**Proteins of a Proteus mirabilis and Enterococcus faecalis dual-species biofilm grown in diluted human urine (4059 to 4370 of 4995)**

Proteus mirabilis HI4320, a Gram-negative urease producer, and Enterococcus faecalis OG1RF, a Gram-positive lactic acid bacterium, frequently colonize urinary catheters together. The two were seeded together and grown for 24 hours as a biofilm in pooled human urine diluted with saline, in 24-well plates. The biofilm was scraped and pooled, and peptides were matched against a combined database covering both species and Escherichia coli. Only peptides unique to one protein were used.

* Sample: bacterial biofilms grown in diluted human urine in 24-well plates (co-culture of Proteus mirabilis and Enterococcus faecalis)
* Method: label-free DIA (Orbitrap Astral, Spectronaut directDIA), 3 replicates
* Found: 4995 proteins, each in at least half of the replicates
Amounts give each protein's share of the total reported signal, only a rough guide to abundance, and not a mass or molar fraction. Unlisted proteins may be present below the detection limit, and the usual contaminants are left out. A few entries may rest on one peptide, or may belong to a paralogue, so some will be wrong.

| Rank | Gene or accession | Protein | Matched species | Share (ppm) |
| --- | --- | --- | --- | --- |
| 4059 | WP_002389619.1 | hypothetical protein |  | 9.9 |
| 4060 | WP_002360063.1 | aromatic acid exporter family protein |  | 9.9 |
| 4061 | WP_001286823.1 | isoleucine--tRNA ligase |  | 9.9 |
| 4062 | WP_001275885.1 | 2-methylcitrate dehydratase |  | 9.9 |
| 4063 | WP_001068343.1 | ribonuclease III |  | 9.9 |
| 4064 | WP_010819086.1 |  |  | 9.9 |
| 4065 | WP_002413567.1 |  |  | 9.9 |
| 4066 | WP_041707152.1 | type IV toxin-antitoxin system AbiEi family antitoxin |  | 9.9 |
| 4067 | WP_004245173.1 | sulfurtransferase-like selenium metabolism protein YedF |  | 9.8 |
| 4068 | betI | HTH-type transcriptional regulator BetI | Proteus mirabilis | 9.8 |
| 4069 | WP_041707123.1 |  |  | 9.8 |
| 4070 | WP_000522247.1 | PTS glucose transporter subunit IIA |  | 9.8 |
| 4071 | WP_002413644.1 | acyltransferase family protein |  | 9.8 |
| 4072 | WP_000861334.1 | peptidylprolyl isomerase |  | 9.8 |
| 4073 | WP_000139678.1 | lipid-A-disaccharide synthase |  | 9.8 |
| 4074 | xerC | Tyrosine recombinase XerC | Proteus mirabilis | 9.8 |
| 4075 | WP_000477811.1 | thymidine phosphorylase |  | 9.7 |
| 4076 | WP_000209513.1 | tryptophan synthase subunit beta |  | 9.7 |
| 4077 | WP_012368905.1 | hypothetical protein |  | 9.7 |
| 4078 | WP_000047434.1 | putative ABC transporter substrate-binding protein YdcS |  | 9.7 |
| 4079 | WP_002357832.1 | LysR family transcriptional regulator |  | 9.7 |
| 4080 | WP_004248513.1 | YecH family metal-binding protein |  | 9.7 |
| 4081 | WP_000979977.1 | YmgD family protein |  | 9.7 |
| 4082 | WP_000983882.1 | bifunctional indole-3-glycerol-phosphate synthase TrpC/phosphoribosylanthranilate isomerase TrpF |  | 9.7 |
| 4083 | ruvC | Crossover junction endodeoxyribonuclease RuvC | Proteus mirabilis | 9.7 |
| 4084 | WP_000177758.1 |  |  | 9.6 |
| 4085 | WP_001005579.1 | phosphoenolpyruvate carboxylase |  | 9.6 |
| 4086 | WP_004245431.1 | LysR family transcriptional regulator |  | 9.6 |
| 4087 | WP_012368013.1 | two-component system response regulator RssB |  | 9.6 |
| 4088 | WP_001296289.1 | IMP dehydrogenase |  | 9.6 |
| 4089 | WP_004245484.1 | flavodoxin |  | 9.6 |
| 4090 | WP_002413600.1 |  |  | 9.5 |
| 4091 | WP_000114648.1 | succinate--CoA ligase subunit alpha |  | 9.5 |
| 4092 | WP_001331567.1 | basic amino acid/polyamine antiporter |  | 9.5 |
| 4093 | WP_004247078.1 | nucleoside triphosphate pyrophosphatase |  | 9.5 |
| 4094 | WP_002381334.1 | VOC family protein |  | 9.5 |
| 4095 | WP_000044401.1 | glycine cleavage system transcriptional regulator GcvA |  | 9.5 |
| 4096 | WP_000762890.1 | antitermination protein |  | 9.5 |
| 4097 | WP_001040205.1 | 30S ribosome-binding factor RbfA |  | 9.5 |
| 4098 | WP_000373936.1 | NAD(+) diphosphatase |  | 9.5 |
| 4099 | WP_004243419.1 | AI-2E family transporter |  | 9.4 |
| 4100 | WP_004248658.1 | EamA family transporter RarD |  | 9.4 |
| 4101 | WP_041707077.1 |  |  | 9.4 |
| 4102 | WP_004246818.1 | tRNA (guanosine(18)-2'-O)-methyltransferase TrmH |  | 9.4 |
| 4103 | WP_004246886.1 | YheV family putative zinc ribbon protein |  | 9.4 |
| 4104 | WP_001088087.1 | transketolase |  | 9.4 |
| 4105 | WP_001357687.1 | ubiquinone biosynthesis accessory factor UbiK |  | 9.4 |
| 4106 | WP_004245160.1 | phosphate regulon sensor histidine kinase PhoR |  | 9.4 |
| 4107 | WP_000818618.1 | shikimate kinase AroK |  | 9.4 |
| 4108 | WP_000969372.1 | peptidylprolyl isomerase |  | 9.3 |
| 4109 | WP_002386882.1 | AI-2E family transporter |  | 9.3 |
| 4110 | WP_004248342.1 | flagellar biosynthesis anti-sigma factor FlgM |  | 9.3 |
| 4111 | WP_001298306.1 | lipoprotein |  | 9.3 |
| 4112 | WP_001295681.1 | LPS export ABC transporter permease LptG |  | 9.3 |
| 4113 | WP_004247346.1 | PTS trehalose transporter subunit IIBC |  | 9.3 |
| 4114 | WP_000938855.1 | dipeptide ABC transporter permease DppB |  | 9.3 |
| 4115 | WP_000443690.1 | NAD-dependent DNA ligase LigA |  | 9.2 |
| 4116 | WP_004245803.1 | BamA/TamA family outer membrane protein |  | 9.2 |
| 4117 | WP_000485012.1 | exoribonuclease II |  | 9.2 |
| 4118 | WP_002382114.1 | amino acid ABC transporter permease |  | 9.2 |
| 4119 | WP_012367555.1 | glutaminase B |  | 9.2 |
| 4120 | WP_002354773.1 | hypothetical protein |  | 9.1 |
| 4121 | WP_001295994.1 | membrane-bound lytic murein transglycosylase EmtA |  | 9.1 |
| 4122 | WP_002414046.1 |  |  | 9.1 |
| 4123 | WP_000699726.1 | colanic acid biosynthesis fucosyltransferase WcaI |  | 9.1 |
| 4124 | WP_012368408.1 |  |  | 9.1 |
| 4125 | WP_002354788.1 | hypothetical protein |  | 9.1 |
| 4126 | WP_000877109.1 | YceH family protein |  | 9.1 |
| 4127 | WP_002378518.1 | response regulator transcription factor |  | 9.1 |
| 4128 | WP_000896740.1 | gluconokinase |  | 9.1 |
| 4129 | WP_232504898.1 |  |  | 9.1 |
| 4130 | WP_000219193.1 | ATP-dependent RNA helicase SrmB |  | 9 |
| 4131 | WP_001130208.1 | S-ribosylhomocysteine lyase |  | 9 |
| 4132 | WP_000555630.1 | iron/manganese ABC transporter substrate-binding protein SitA |  | 9 |
| 4133 | rsmJ | Ribosomal RNA small subunit methyltransferase J | Proteus mirabilis | 9 |
| 4134 | WP_004250214.1 | reverse transcriptase domain-containing protein |  | 9 |
| 4135 | WP_002413976.1 |  |  | 9 |
| 4136 | WP_014525000.1 |  |  | 8.9 |
| 4137 | WP_012367991.1 | PLP-dependent aminotransferase family protein |  | 8.9 |
| 4138 | WP_002358780.1 | PTS sugar transporter subunit IIC |  | 8.9 |
| 4139 | WP_002356596.1 | XdhC/CoxI family protein |  | 8.9 |
| 4140 | WP_000906282.1 | putative aminohydrolase SsnA |  | 8.9 |
| 4141 | WP_001295833.1 | multidrug efflux RND transporter periplasmic adaptor subunit AcrA |  | 8.9 |
| 4142 | WP_001304801.1 | phosphoglucomutase (alpha-D-glucose-1,6-bisphosphate-dependent) |  | 8.9 |
| 4143 | WP_000095707.1 | acetate kinase |  | 8.9 |
| 4144 | WP_000926019.1 | L,D-transpeptidase |  | 8.9 |
| 4145 | WP_000097806.1 | pyridoxine 4-dehydrogenase |  | 8.9 |
| 4146 | WP_004247531.1 | OprD family outer membrane porin |  | 8.9 |
| 4147 | WP_002384220.1 | MupG family TIM beta-alpha barrel fold protein |  | 8.8 |
| 4148 | WP_000206261.1 | L-seryl-tRNA(Sec) selenium transferase |  | 8.8 |
| 4149 | WP_001250644.1 | class II fructose-bisphosphatase |  | 8.8 |
| 4150 | WP_012368011.1 |  |  | 8.8 |
| 4151 | WP_012367965.1 |  |  | 8.8 |
| 4152 | WP_000725344.1 | thiol:disulfide interchange protein DsbA |  | 8.8 |
| 4153 | WP_000117711.1 | tRNA cyclic N6-threonylcarbamoyladenosine(37) synthase TcdA |  | 8.8 |
| 4154 | WP_001091562.1 | putative acyl-CoA thioester hydrolase |  | 8.8 |
| 4155 | WP_001230079.1 | argininosuccinate lyase |  | 8.8 |
| 4156 | WP_002393835.1 | HAMP domain-containing sensor histidine kinase |  | 8.8 |
| 4157 | WP_000437380.1 | RNA polymerase sigma factor RpoD |  | 8.8 |
| 4158 | WP_014524954.1 |  |  | 8.7 |
| 4159 | WP_000867157.1 | phosphate ABC transporter substrate-binding protein PstS |  | 8.7 |
| 4160 | WP_004244675.1 | membrane integrity-associated transporter subunit PqiA |  | 8.7 |
| 4161 | WP_004245114.1 | hypothetical protein |  | 8.7 |
| 4162 | WP_004244124.1 | cell division protein FtsL |  | 8.7 |
| 4163 | WP_002413280.1 |  |  | 8.7 |
| 4164 | WP_012367960.1 |  |  | 8.7 |
| 4165 | WP_002356510.1 | ABC transporter permease |  | 8.7 |
| 4166 | WP_002381282.1 | amidohydrolase/deacetylase family metallohydrolase |  | 8.7 |
| 4167 | zapC | Cell division protein ZapC | Proteus mirabilis | 8.7 |
| 4168 | WP_000818231.1 | 3-isopropylmalate dehydratase small subunit |  | 8.7 |
| 4169 | WP_001107467.1 | ATP-dependent zinc metalloprotease FtsH |  | 8.6 |
| 4170 | WP_000075744.1 | cell division protein FtsQ |  | 8.6 |
| 4171 | WP_004247907.1 | RNA chaperone/antiterminator CspA |  | 8.6 |
| 4172 | WP_000459600.1 | Sec-independent protein translocase protein TatB |  | 8.6 |
| 4173 | WP_012368566.1 | PTS N,N'-diacetylchitobiose transporter subunit IIC |  | 8.6 |
| 4174 | WP_000196965.1 | ParA family protein |  | 8.6 |
| 4175 | WP_004249075.1 | phosphate ABC transporter permease PstA |  | 8.6 |
| 4176 | WP_002355208.1 | MurR/RpiR family transcriptional regulator, partial |  | 8.6 |
| 4177 | WP_014524999.1 | MIP family channel protein |  | 8.6 |
| 4178 | WP_000779093.1 | glycerophosphodiester phosphodiesterase |  | 8.6 |
| 4179 | EF_1246 | UPF0756 membrane protein EF_1246 | Enterococcus faecalis | 8.6 |
| 4180 | WP_001251965.1 | F0F1 ATP synthase subunit epsilon |  | 8.5 |
| 4181 | WP_002361308.1 | 16S rRNA pseudouridine(516) synthase |  | 8.5 |
| 4182 | WP_000665218.1 | CoA-binding protein |  | 8.5 |
| 4183 | WP_000093619.1 | N-ethylmaleimide reductase |  | 8.5 |
| 4184 | WP_004245028.1 | helix-turn-helix domain-containing protein |  | 8.5 |
| 4185 | WP_004242917.1 | N(4)-acetylcytidine aminohydrolase |  | 8.5 |
| 4186 | WP_004242597.1 | MarC family NAAT transporter |  | 8.5 |
| 4187 | WP_002413865.1 |  |  | 8.5 |
| 4188 | WP_004244212.1 | SIS domain-containing protein |  | 8.5 |
| 4189 | WP_002357714.1 | MOSC domain-containing protein |  | 8.5 |
| 4190 | WP_004246732.1 | dipeptide/oligopeptide/nickel ABC transporter ATP-binding protein |  | 8.4 |
| 4191 | WP_001218910.1 | integrase arm-type DNA-binding domain-containing protein |  | 8.4 |
| 4192 | WP_014524959.1 |  |  | 8.4 |
| 4193 | WP_004250064.1 | putative transporter |  | 8.4 |
| 4194 | WP_012368154.1 | hypothetical protein |  | 8.4 |
| 4195 | WP_000357981.1 | alcohol dehydrogenase catalytic domain-containing protein |  | 8.3 |
| 4196 | WP_004245532.1 | bifunctional tRNA pseudouridine(32) synthase/23S rRNA pseudouridine(746) synthase RluA |  | 8.3 |
| 4197 | WP_002372857.1 | DNA-3-methyladenine glycosylase I |  | 8.3 |
| 4198 | WP_000444545.1 | Xaa-Pro dipeptidase |  | 8.3 |
| 4199 | WP_012368402.1 | ParM/StbA family protein |  | 8.3 |
| 4200 | WP_000083983.1 | copper-exporting P-type ATPase CopA |  | 8.3 |
| 4201 | WP_000528342.1 | fumarate hydratase FumD |  | 8.3 |
| 4202 | WP_001304428.1 | nitrate transporter NarK |  | 8.3 |
| 4203 | WP_000691382.1 | Trk system potassium transporter TrkA |  | 8.3 |
| 4204 | WP_012368652.1 | glycosyltransferase family 9 protein |  | 8.3 |
| 4205 | WP_004249023.1 | MFS transporter |  | 8.3 |
| 4206 | WP_001044292.1 | bifunctional glucose-1-phosphatase/inositol phosphatase |  | 8.3 |
| 4207 | WP_012368854.1 |  |  | 8.3 |
| 4208 | WP_012368004.1 | fimbria/pilus outer membrane usher protein |  | 8.3 |
| 4209 | WP_004248400.1 | helix-turn-helix transcriptional regulator |  | 8.3 |
| 4210 | WP_012368246.1 | SprT family zinc-dependent metalloprotease |  | 8.3 |
| 4211 | pmfF | Putative minor fimbrial subunit PmfF | Proteus mirabilis | 8.2 |
| 4212 | WP_004251632.1 | carboxymuconolactone decarboxylase family protein |  | 8.2 |
| 4213 | WP_002356689.1 | YlbF family regulator |  | 8.2 |
| 4214 | WP_004245520.1 | hypothetical protein |  | 8.2 |
| 4215 | WP_000084387.1 | thiol peroxidase |  | 8.2 |
| 4216 | WP_012368202.1 | XRE family transcriptional regulator |  | 8.2 |
| 4217 | WP_004245341.1 | tRNA dihydrouridine synthase DusB |  | 8.2 |
| 4218 | WP_000133040.1 | translation initiation factor IF-2 |  | 8.2 |
| 4219 | WP_001357400.1 | orotidine-5'-phosphate decarboxylase |  | 8.1 |
| 4220 | WP_000175018.1 | ammonia-dependent NAD(+) synthetase |  | 8.1 |
| 4221 | WP_004242702.1 | murein biosynthesis integral membrane protein MurJ |  | 8.1 |
| 4222 | WP_004246079.1 | MFS transporter |  | 8.1 |
| 4223 | WP_012368252.1 |  |  | 8.1 |
| 4224 | WP_001249136.1 | phosphotransferase RcsD |  | 8.1 |
| 4225 | WP_000695571.1 |  |  | 8.1 |
| 4226 | WP_000493122.1 | nickel ABC transporter substrate-binding protein |  | 8.1 |
| 4227 | WP_004242883.1 | two-component system sensor histidine kinase KdpD |  | 8.1 |
| 4228 | WP_000081882.1 | maltodextrin phosphorylase |  | 8.1 |
| 4229 | WP_000337350.1 | colibactin biosynthesis dehydrogenase ClbF |  | 8.1 |
| 4230 | WP_000563046.1 |  |  | 8.1 |
| 4231 | WP_012368067.1 | tetrathionate reductase subunit TtrA |  | 8 |
| 4232 | WP_004242719.1 | MAPEG family protein |  | 8 |
| 4233 | WP_012368041.1 | two-component system sensor histidine kinase BaeS |  | 8 |
| 4234 | WP_002413813.1 |  |  | 8 |
| 4235 | WP_000039862.1 | phosphoadenosine phosphosulfate reductase |  | 8 |
| 4236 | WP_002358638.1 | DUF4809 family protein |  | 8 |
| 4237 | WP_012367987.1 |  |  | 8 |
| 4238 | WP_000493948.1 | riboflavin synthase |  | 8 |
| 4239 | WP_001443175.1 | DNA-processing protein DprA |  | 8 |
| 4240 | WP_000741758.1 |  |  | 8 |
| 4241 | WP_012367482.1 | SmdB family multidrug efflux ABC transporter permease/ATP-binding protein |  | 8 |
| 4242 | WP_000257293.1 | stringent starvation protein SspA |  | 8 |
| 4243 | WP_012367631.1 | major capsid protein |  | 8 |
| 4244 | WP_002384383.1 | PTS system mannose/fructose/sorbose family transporter subunit IID |  | 8 |
| 4245 | WP_000042632.1 | lipoyl synthase |  | 8 |
| 4246 | WP_004249166.1 | amino acid permease |  | 8 |
| 4247 | WP_004243020.1 | electron transport complex subunit RsxB |  | 7.9 |
| 4248 | WP_012367785.1 | phage major capsid protein |  | 7.9 |
| 4249 | WP_014524988.1 |  |  | 7.9 |
| 4250 | WP_001305178.1 | extracellular solute-binding protein |  | 7.9 |
| 4251 | WP_012368480.1 | redox-sensitive transcriptional activator SoxR |  | 7.9 |
| 4252 | WP_000190506.1 | F0F1 ATP synthase subunit beta |  | 7.9 |
| 4253 | WP_012367945.1 |  |  | 7.9 |
| 4254 | WP_004243243.1 | ABC transporter ATP-binding protein |  | 7.9 |
| 4255 | rppH | RNA pyrophosphohydrolase | Proteus mirabilis | 7.8 |
| 4256 | WP_000726723.1 | acid resistance putative oxidoreductase YdeP |  | 7.8 |
| 4257 | WP_012368138.1 |  |  | 7.8 |
| 4258 | WP_002414143.1 |  |  | 7.8 |
| 4259 | WP_001065497.1 | stress response kinase SrkA |  | 7.8 |
| 4260 | WP_004247419.1 | multidrug efflux MFS transporter permease subunit EmrB |  | 7.8 |
| 4261 | WP_012368052.1 | hypothetical protein |  | 7.8 |
| 4262 | WP_002358159.1 | PucR family transcriptional regulator |  | 7.8 |
| 4263 | WP_000792545.1 |  |  | 7.8 |
| 4264 | WP_012368008.1 | siroheme synthase CysG |  | 7.8 |
| 4265 | WP_001701073.1 | peptide chain release factor 2 |  | 7.8 |
| 4266 | WP_002357488.1 | tyrosine recombinase XerC |  | 7.7 |
| 4267 | WP_001194609.1 | anthranilate synthase component I |  | 7.7 |
| 4268 | WP_004246651.1 | ribosome-associated heat shock protein Hsp15 |  | 7.7 |
| 4269 | WP_012367828.1 |  |  | 7.7 |
| 4270 | WP_004243248.1 | thymidine kinase |  | 7.7 |
| 4271 | WP_004243555.1 | protein-glutamate O-methyltransferase CheR |  | 7.7 |
| 4272 | WP_001295467.1 | phosphoribosylaminoimidazolesuccinocarboxamide synthase |  | 7.7 |
| 4273 | slyX | Protein SlyX | Proteus mirabilis | 7.7 |
| 4274 | WP_012368646.1 |  |  | 7.7 |
| 4275 | rpmI | Large ribosomal subunit protein bL35 | Proteus mirabilis | 7.7 |
| 4276 | WP_000568275.1 | cytochrome d ubiquinol oxidase subunit II |  | 7.7 |
| 4277 | WP_012368538.1 | two-component system sensor histidine kinase EnvZ |  | 7.6 |
| 4278 | WP_004243224.1 | fimbrial protein |  | 7.6 |
| 4279 | WP_002378368.1 | GNAT family N-acetyltransferase |  | 7.6 |
| 4280 | WP_001296286.1 | outer membrane protein assembly factor BamC |  | 7.6 |
| 4281 | WP_002356908.1 | EpaQ family protein |  | 7.6 |
| 4282 | WP_004246767.1 | GNAT family N-acetyltransferase |  | 7.6 |
| 4283 | WP_000331377.1 | formate dehydrogenase O subunit beta |  | 7.6 |
| 4284 | hemA | Glutamyl-tRNA reductase | Proteus mirabilis | 7.6 |
| 4285 | WP_001031057.1 | transcription termination factor NusA |  | 7.6 |
| 4286 | WP_004245007.1 | MASE1 domain-containing protein |  | 7.6 |
| 4287 | WP_001327775.1 | c-di-GMP phosphodiesterase PdeC |  | 7.5 |
| 4288 | WP_004249544.1 | N-acetylmuramic acid 6-phosphate etherase |  | 7.5 |
| 4289 | WP_001296310.1 | nucleotide exchange factor GrpE |  | 7.5 |
| 4290 | WP_002414017.1 |  |  | 7.5 |
| 4291 | WP_002394062.1 |  |  | 7.5 |
| 4292 | WP_001297933.1 | chorismate synthase |  | 7.5 |
| 4293 | WP_000035632.1 | DNA polymerase II |  | 7.5 |
| 4294 | WP_001529058.1 | alpha/beta hydrolase |  | 7.5 |
| 4295 | WP_001300028.1 | YjiK family protein |  | 7.5 |
| 4296 | WP_021549257.1 |  |  | 7.5 |
| 4297 | WP_012368139.1 |  |  | 7.4 |
| 4298 | WP_000377784.1 | phosphate signaling complex protein PhoU |  | 7.4 |
| 4299 | WP_002392503.1 | 2-succinyl-6-hydroxy-2,4-cyclohexadiene-1-carboxylate synthase |  | 7.4 |
| 4300 | WP_004244385.1 | LexA regulated protein |  | 7.4 |
| 4301 | WP_001109213.1 | 3-deoxy-7-phosphoheptulonate synthase AroG |  | 7.4 |
| 4302 | WP_002356857.1 | sensor histidine kinase |  | 7.4 |
| 4303 | WP_001111200.1 | salmochelin/enterobactin export ABC transporter IroC |  | 7.4 |
| 4304 | WP_002356648.1 | diphthine--ammonia ligase |  | 7.4 |
| 4305 | WP_000057158.1 | 3-phosphoserine/phosphohydroxythreonine transaminase |  | 7.4 |
| 4306 | WP_004246071.1 | glutaredoxin-like protein NrdH |  | 7.4 |
| 4307 | WP_000483379.1 | 7-alpha-hydroxysteroid dehydrogenase |  | 7.4 |
| 4308 | WP_002413482.1 |  |  | 7.4 |
| 4309 | WP_012367842.1 | PefC/AfrB family outer membrane usher protein |  | 7.4 |
| 4310 | WP_001219237.1 | 2-C-methyl-D-erythritol 2,4-cyclodiphosphate synthase |  | 7.4 |
| 4311 | WP_002356631.1 | hypothetical protein |  | 7.3 |
| 4312 | WP_000656349.1 | phosphotriesterase |  | 7.3 |
| 4313 | WP_012368264.1 |  |  | 7.3 |
| 4314 | WP_004248435.1 | enhanced serine sensitivity protein SseB C-terminal domain-containing protein |  | 7.3 |
| 4315 | WP_002366143.1 | VanZ family protein |  | 7.3 |
| 4316 | WP_000646033.1 | division/outer membrane stress-associated lipid-binding lipoprotein |  | 7.3 |
| 4317 | WP_000872908.1 | ribonuclease E activity regulator RraA |  | 7.3 |
| 4318 | WP_000347117.1 | crotonobetainyl-CoA dehydrogenase |  | 7.3 |
| 4319 | WP_000789981.1 | glucose-6-phosphate isomerase |  | 7.3 |
| 4320 | WP_001174452.1 | aldo/keto reductase |  | 7.3 |
| 4321 | WP_014525043.1 | ferredoxin (flavodoxin) oxidoreductase |  | 7.3 |
| 4322 | WP_001295326.1 | lipoprotein |  | 7.2 |
| 4323 | WP_012368903.1 | type II toxin-antitoxin system RelE/ParE family toxin |  | 7.2 |
| 4324 | WP_001012593.1 | acetolactate synthase 2 catalytic subunit |  | 7.2 |
| 4325 | WP_002357107.1 | PTS mannose/fructose/sorbose/N-acetylgalactosamine transporter subunit IIC |  | 7.2 |
| 4326 | WP_000450121.1 | DNA-binding transcriptional repressor DeoR |  | 7.2 |
| 4327 | WP_001287521.1 | transcription termination/antitermination protein NusG |  | 7.2 |
| 4328 | rlmD | 23S rRNA (uracil(1939)-C(5))-methyltransferase RlmD | Proteus mirabilis | 7.2 |
| 4329 | WP_002407656.1 | flavodoxin |  | 7.2 |
| 4330 | WP_001157412.1 | tRNA 2-thiocytidine(32) synthetase TtcA |  | 7.2 |
| 4331 | WP_000020941.1 | glutamate/aspartate ABC transporter permease GltJ |  | 7.2 |
| 4332 | WP_004247249.1 | primosomal replication protein |  | 7.2 |
| 4333 | WP_000669831.1 | oxidative stress defense protein |  | 7.2 |
| 4334 | WP_002392710.1 | zinc ABC transporter substrate-binding protein AdcA |  | 7.2 |
| 4335 | WP_001295992.1 | YcgL domain-containing protein |  | 7.2 |
| 4336 | WP_000339296.1 | NAD(P)H nitroreductase |  | 7.2 |
| 4337 | WP_004249304.1 | DUF6088 family protein |  | 7.2 |
| 4338 | WP_002413407.1 |  |  | 7.1 |
| 4339 | WP_001288583.1 | F0F1 ATP synthase subunit delta |  | 7.1 |
| 4340 | WP_000378258.1 | membrane protein insertase YidC |  | 7.1 |
| 4341 | WP_001018194.1 | type I methionyl aminopeptidase |  | 7.1 |
| 4342 | WP_000497736.1 | TIGR02391 family protein |  | 7.1 |
| 4343 | WP_012368556.1 |  |  | 7.1 |
| 4344 | WP_004242905.1 | dihydrodipicolinate synthase family protein |  | 7.1 |
| 4345 | WP_004244297.1 | MFS transporter |  | 7.1 |
| 4346 | WP_000342651.1 | NADP-dependent oxaloacetate-decarboxylating malate dehydrogenase |  | 7 |
| 4347 | WP_004245612.1 | hypothetical protein |  | 7 |
| 4348 | WP_001305214.1 | porphyrinogen peroxidase |  | 7 |
| 4349 | WP_001315223.1 | type I restriction-modification system subunit M |  | 7 |
| 4350 | WP_002363211.1 | glycerophosphodiester phosphodiesterase |  | 7 |
| 4351 | WP_012368055.1 | flagellar basal-body MS-ring/collar protein FliF |  | 7 |
| 4352 | WP_001282316.1 | pyridoxamine 5'-phosphate oxidase |  | 7 |
| 4353 | WP_000124850.1 | 50S ribosomal protein L20 |  | 7 |
| 4354 | WP_000100203.1 | arabinose ABC transporter permease AraH |  | 7 |
| 4355 | WP_004249682.1 | gamma carbonic anhydrase family protein |  | 7 |
| 4356 | WP_004242916.1 | methylated-DNA--[protein]-cysteine S-methyltransferase |  | 7 |
| 4357 | WP_002413511.1 |  |  | 7 |
| 4358 | WP_001007140.1 | enterobactin biosynthesis bifunctional isochorismatase/aryl carrier protein EntB |  | 6.9 |
| 4359 | rmf | Ribosome modulation factor | Proteus mirabilis | 6.9 |
| 4360 | WP_000050328.1 | citrate/succinate antiporter CitT |  | 6.9 |
| 4361 | WP_000442860.1 | glutathionylspermidine synthase family protein |  | 6.9 |
| 4362 | WP_012367884.1 | ATP-dependent DNA helicase |  | 6.9 |
| 4363 | WP_012368463.1 | DUF4056 domain-containing protein |  | 6.9 |
| 4364 | WP_000044679.1 | beta-ketoacyl-ACP synthase II |  | 6.9 |
| 4365 | WP_004242959.1 | TolC family protein |  | 6.9 |
| 4366 | WP_000073572.1 | glycerophosphodiester phosphodiesterase |  | 6.9 |
| 4367 | WP_001114872.1 | AgaS family sugar isomerase |  | 6.9 |
| 4368 | WP_000115381.1 | DNA-binding protein StpA |  | 6.8 |
| 4369 | WP_001223352.1 | bifunctional siderophore receptor/adhesin Iha |  | 6.8 |
| 4370 | WP_001232412.1 | protease modulator HflC |  | 6.8 |